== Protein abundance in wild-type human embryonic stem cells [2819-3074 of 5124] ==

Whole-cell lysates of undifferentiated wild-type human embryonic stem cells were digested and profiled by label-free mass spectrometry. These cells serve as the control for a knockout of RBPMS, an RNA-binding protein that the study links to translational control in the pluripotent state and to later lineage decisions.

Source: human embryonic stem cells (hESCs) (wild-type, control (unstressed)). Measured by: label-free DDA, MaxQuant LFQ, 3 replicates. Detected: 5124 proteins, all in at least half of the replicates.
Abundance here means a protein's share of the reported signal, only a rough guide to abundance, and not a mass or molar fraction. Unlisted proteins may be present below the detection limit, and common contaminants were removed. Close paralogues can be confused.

Gene name	Accession	Share (ppm)	Seen in
TOR1AIP1	J3KN66	33	3/3
PCYT2	Q99447	33	3/3
LAMA5	O15230	33	3/3
KIF5C	O60282	33	3/3
DHTKD1	Q96HY7	33	3/3
PCF11	O94913	33	3/3
INTS2	Q9H0H0	33	3/3
CACNA2D1	P54289	33	3/3
TMX2	Q9Y320	33	3/3
GBE1	Q04446	33	3/3
LANCL1	O43813	33	3/3
COG4	Q9H9E3	33	3/3
ARHGAP17	Q68EM7	33	3/3
MRRF	Q96E11	33	3/3
PPP4R2	Q9NY27	33	3/3
PSME3IP1	Q9GZU8	33	3/3
MED1	Q15648	33	3/3
CORO2A	Q92828	32	3/3
CORO7	P57737	32	3/3
PMM2	O15305	32	3/3
NIPSNAP2	O75323	32	3/3
CCDC137	Q6PK04	32	3/3
ASMTL	O95671	32	3/3
MPHOSPH8	Q99549	32	3/3
PTP4A2	Q12974	32	3/3
RAB23	Q9ULC3	32	3/3
NEU1	Q99519	32	3/3
MRPL47	Q9HD33	32	3/3
SCAMP3	O14828	32	3/3
MRM3	Q9HC36	32	3/3
GTPBP10	A4D1E9	32	3/3
PCNP	Q8WW12	32	3/3
DMAP1	Q9NPF5	32	3/3
MIOS	Q9NXC5	32	3/3
MRPS15	P82914	32	3/3
ERAL1	O75616	32	3/3
PSME2	Q9UL46	32	3/3
NIT2	Q9NQR4	32	3/3
RINT1	Q6NUQ1	32	3/3
OCIAD2	Q56VL3	32	3/3
SCCPDH	Q8NBX0	32	3/3
GAPVD1	Q14C86	31	3/3
RABL6	Q3YEC7	31	3/3
DYNLL1	P63167	31	3/3
S100A10	P60903	31	3/3
VPS45	Q9NRW7	31	3/3
DCTPP1	Q9H773	31	3/3
HIKESHI	Q53FT3	31	3/3
NQO2	P16083	31	3/3
RRP36	Q96EU6	31	3/3
APOBEC3C	Q9NRW3	31	3/3
COG2	Q14746	31	3/3
UCK2	Q9BZX2	31	3/3
LRRFIP1	Q32MZ4	31	3/3
DDRGK1	Q96HY6	31	3/3
NOL8	Q76FK4	31	3/3
LSM14A	Q8ND56	31	3/3
CHD2	O14647	31	3/3
TNPO2	O14787	31	3/3
NDRG3	Q9UGV2	31	3/3
FTL	P02792	31	3/3
MCU	Q8NE86	31	3/3
C2CD5	Q86YS7	31	3/3
POLR2L	P62875	31	3/3
DDX28	Q9NUL7	31	3/3
NDUFB1	O75438	31	3/3
AARS2	Q5JTZ9	31	3/3
KPNA1	P52294	31	3/3
TM9SF4	Q92544	31	3/3
TMEM205	Q6UW68	31	3/3
ATP6V0A2	Q9Y487	31	3/3
APLP2	Q06481	31	3/3
MIPEP	Q99797	31	3/3
SLC38A2	Q96QD8	31	3/3
PYCARD	Q9ULZ3	31	3/3
MAP2K2	P36507	31	3/3
FMR1	Q06787	31	3/3
ANAPC5	Q9UJX4	31	3/3
CNBP	P62633	31	3/3
COL4A2	P08572	31	3/3
ARVCF	O00192	31	3/3
SEC16A	O15027	31	3/3
CAPN6	Q9Y6Q1	31	3/3
M0QYT0	M0QYT0	31	3/3
ZNF318	Q5VUA4	31	3/3
CTSV	O60911	31	3/3
PROM1	O43490	31	3/3
ERCC6L	Q2NKX8	31	3/3
TBL2	Q9Y4P3	30	3/3
ARHGEF7	Q14155	30	3/3
NEPRO	Q6NW34	30	3/3
CLNS1A	P54105	30	3/3
SFN	P31947	30	3/3
TMT1A	Q9H8H3	30	3/3
UTF1	Q5T230	30	3/3
LTV1	Q96GA3	30	3/3
TOMM6	Q96B49	30	3/3
ARL6IP5	O75915	30	3/3
PIN1	Q13526	30	3/3
ADPGK	Q9BRR6	30	3/3
UBXN4	Q92575	30	3/3
C6orf132	Q5T0Z8	30	3/3
PCCA	P05165	30	3/3
TRMT1	Q9NXH9	30	3/3
MYO5C	Q9NQX4	30	2/3
ECT2	Q9H8V3	30	3/3
VBP1	P61758	30	3/3
GABPA	Q06546	30	3/3
NOB1	Q9ULX3	30	3/3
SUOX	P51687	30	3/3
TRIM25	Q14258	30	3/3
SHPRH	Q149N8	30	3/3
NME3	Q13232	30	3/3
FBXO22	Q8NEZ5	30	3/3
TRIP13	Q15645	30	3/3
CDC20	Q12834	30	3/3
SMAD2/SMAD3	Q15796	30	3/3
LENG8	Q96PV6	30	3/3
TES	Q9UGI8	30	3/3
DDX55	Q8NHQ9	30	3/3
LRSAM1	Q6UWE0	30	3/3
GDAP1	Q8TB36	30	3/3
SORT1	Q99523	30	3/3
ORC1	Q13415	30	3/3
TMEM97	Q5BJF2	30	3/3
MSI2	Q96DH6	30	3/3
POLB	P06746	30	3/3
NAGK	Q9UJ70	30	3/3
PDK1	Q15118	30	3/3
PPP3R1	P63098	30	3/3
GMDS	O60547	30	3/3
OLFML3	Q9NRN5	30	3/3
SCFD2	Q8WU76	30	3/3
LAMTOR3	Q9UHA4	29	2/3
UQCC2	Q9BRT2	29	3/3
SLC25A22	Q9H936	29	3/3
DYRK1A	Q13627	29	3/3
CCDC12	Q8WUD4	29	3/3
PBXIP1	Q96AQ6	29	3/3
ANAPC4	Q9UJX5	29	3/3
INTS9	Q9NV88	29	3/3
EXOC7	Q9UPT5	29	3/3
ZNF292	O60281	29	3/3
EXOC3	O60645	29	3/3
FUCA2	Q9BTY2	29	3/3
ATPAF1	Q5TC12	29	3/3
KIFBP	Q96EK5	29	3/3
MAP2K1	Q02750	29	3/3
UBE2C	O00762	29	3/3
FARP1	Q9Y4F1	29	3/3
GIT1	Q9Y2X7	29	3/3
RPF1	Q9H9Y2	29	3/3
GNAO1	P09471	29	3/3
SUGP1	Q8IWZ8	29	3/3
CMTR1	Q8N1G2	29	3/3
SPECC1	Q5M775	29	3/3
TLN2	Q9Y4G6	29	3/3
NTMT1	Q9BV86	29	3/3
MCRIP1	C9JLW8	29	3/3
AGO1/AGO3	Q9UL18	29	3/3
SYT1	P21579	29	3/3
EPHA2	P29317	29	3/3
ISY1	Q9ULR0	29	3/3
DDB2	Q92466	29	3/3
L3MBTL2	Q969R5	29	3/3
DHRS1	Q96LJ7	29	3/3
TASOR2	Q5VWN6	29	3/3
ZC3H7B	Q9UGR2	29	3/3
BLVRA	P53004	29	3/3
RHOT1	Q8IXI2	28	3/3
NEDD8	Q15843	28	3/3
COG6	Q9Y2V7	28	3/3
POLE	Q07864	28	3/3
RAB17	Q9H0T7	28	3/3
ERGIC1	Q969X5	28	3/3
LIN28B	Q6ZN17	28	3/3
NDUFAF7	Q7L592	28	3/3
SEC62	Q99442	28	3/3
TOE1	Q96GM8	28	3/3
RPS19BP1	Q86WX3	28	3/3
KEAP1	Q14145	28	3/3
VPS33A	Q96AX1	28	3/3
TOPBP1	Q92547	28	3/3
CD59	P13987	28	3/3
DCTN4	Q9UJW0	28	3/3
HEBP1	Q9NRV9	28	3/3
GRB7	Q14451	28	3/3
LACTB	P83111	28	3/3
MED17	Q9NVC6	28	3/3
GET4	Q7L5D6	28	3/3
QTRT2	Q9H974	28	3/3
ERCC3	P19447	28	3/3
PSMD10	O75832	28	3/3
NDUFA6	P56556	28	3/3
TTF2	Q9UNY4	28	3/3
RER1	O15258	28	3/3
DHRS7	Q9Y394	28	3/3
NIBAN2	Q96TA1	28	3/3
VPS33B	Q9H267	28	3/3
ADI1	Q9BV57	28	3/3
AK1	P00568	28	3/3
EZH2	Q15910	28	3/3
RABL3	Q5HYI8	28	3/3
MAU2	Q9Y6X3	28	3/3
NUP42	O15504	28	3/3
HERC2	O95714	28	3/3
NCSTN	Q92542	28	3/3
HLA-A	P04439	28	3/3
OBSL1	O75147	28	3/3
NAPG	Q99747	28	3/3
VPS13A	Q96RL7	28	3/3
USP24	Q9UPU5	28	3/3
GALNT1	Q10472	27	3/3
LSM1	O15116	27	3/3
ARMCX3	Q9UH62	27	3/3
CHTF18	Q8WVB6	27	3/3
RRAGC/RRAGD	Q9HB90	27	3/3
SPRYD4	Q8WW59	27	3/3
NT5C3A	Q9H0P0	27	3/3
CTBP1	Q13363	27	3/3
LARP4B	Q92615	27	3/3
PMS1	P54277	27	3/3
TRIM27	P14373	27	3/3
PEX14	O75381	27	3/3
XPO4	Q9C0E2	27	3/3
ERC1	Q8IUD2	27	3/3
FADD	Q13158	27	3/3
EIF2B1	Q14232	27	3/3
KHDRBS3	O75525	27	3/3
NDUFA7	O95182	27	3/3
FRG1	Q14331	27	3/3
CCNT1	O60563	27	3/3
BCKDHB	P21953	27	3/3
KMT2D	O14686	27	3/3
ITPK1	Q13572	27	3/3
EARS2	Q5JPH6	27	3/3
CHD1L	Q86WJ1	27	3/3
RPIA	P49247	27	3/3
MME	P08473	27	3/3
TTF1	Q15361	27	3/3
CLEC16A	Q2KHT3	27	3/3
ANKZF1	Q9H8Y5	27	3/3
RTCA	O00442	27	3/3
PSMG2	Q969U7	27	3/3
AIDA	Q96BJ3	27	3/3
UBN2	Q6ZU65	27	3/3
LSM12	Q3MHD2	27	3/3
PALS1	Q8N3R9	27	3/3
MED24	O75448	27	3/3
HSDL1	Q3SXM5	27	3/3
SEC14L1	Q92503	27	2/3
SELENOH	Q8IZQ5	27	3/3
TNIK	Q9UKE5	27	3/3
DRG2	P55039	27	3/3
NAV1	Q8NEY1	26	3/3
GIPC1	O14908	26	3/3